# TGGT1_263870 (glutamate-tRNA ligase) in Toxoplasma gondii [S7WDQ1]

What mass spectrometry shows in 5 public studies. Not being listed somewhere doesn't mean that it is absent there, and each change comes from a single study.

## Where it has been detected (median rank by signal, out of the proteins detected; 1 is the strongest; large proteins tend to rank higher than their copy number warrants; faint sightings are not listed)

tachyzoites	#330 of 4400 (3 studies, 210 to 380)
cultured cells	#300 of 2600 (1 study)

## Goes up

cultured human cells | Toxoplasma gondii infection vs uninfected | quantified only in infected (n=6)